== Metabolites identified in feces of zoo-housed Asiatic black bears (Ursus thibetanus) ==

Asiatic black bear feces were collected fresh at a zoo, kept anaerobic in buffered saline, and profiled by untargeted liquid chromatography–tandem mass spectrometry with library-based compound naming. These bears are omnivores that eat much plant food. Their stool mixes dietary plant compounds, host bile and the products of gut bacteria.

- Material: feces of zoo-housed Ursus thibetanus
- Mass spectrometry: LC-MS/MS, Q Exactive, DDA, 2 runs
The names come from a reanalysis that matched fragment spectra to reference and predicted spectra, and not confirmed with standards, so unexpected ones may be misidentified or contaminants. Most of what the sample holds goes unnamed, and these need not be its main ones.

- Arginine	found in 2 of 2 runs
- Cholic acid	found in 2 of 2 runs
- Glutamic acid	found in 2 of 2 runs
- Indolelactic acid	found in 2 of 2 runs
- Lithocholic acid	found in 2 of 2 runs
- N8-Acetylspermidine	found in 2 of 2 runs
- Pantothenic acid	found in 2 of 2 runs
- pyroGlu-Pro	found in 2 of 2 runs
- 12-Ketolithocholic acid	found in 1 of 2 runs
- 3a-7,12-Diketo-cholanic acid	found in 1 of 2 runs
- Agmatine	found in 1 of 2 runs
- Asp-Phe	found in 1 of 2 runs
- Chicoric acid	found in 1 of 2 runs
- Glycyl-phenylalanine	found in 1 of 2 runs
- Histamine	found in 1 of 2 runs
- Phenylacetylglycine	found in 1 of 2 runs
- Sinapic acid	found in 1 of 2 runs
- Taurolithocholic acid	found in 1 of 2 runs
- Tetrahydroharman-3-carboxylic acid	found in 1 of 2 runs
- Thr-Phe	found in 1 of 2 runs

Plant phenolics such as chicoric acid and sinapic acid, together with loliolide, reflect plant foods in the diet. Bile acids range from cholic acid to the bacterially produced lithocholic, taurolithocholic and 12-ketolithocholic acids. Agmatine, histamine and acetylspermidine are amine products typical of gut microbial metabolism.